Sus scrofa ZC3H7B (Zinc finger CCCH domain-containing protein 7B)

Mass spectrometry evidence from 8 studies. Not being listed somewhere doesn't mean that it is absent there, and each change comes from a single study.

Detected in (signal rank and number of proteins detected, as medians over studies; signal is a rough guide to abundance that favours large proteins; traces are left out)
* liver | no. 2600 of 5600 (1 study)
* pancreatic ductal organoids | no. 4200 of 8300 (1 study)
* pancreas | no. 3700 of 6500 (2 studies, 3700 to 3800)
* longissimus dorsi muscle | no. 3300 of 5100 (1 study)
* lung | no. 3900 of 6100 (1 study)
* anterior pituitary cells | no. 4300 of 6400 (1 study)
* pituitary gland | no. 4400 of 6400 (1 study)

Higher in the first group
* 6 months vs 0 months old, small-body Lijiang pigs — longissimus dorsi muscle of small-body Lijiang pigs — 2.3x (n=3)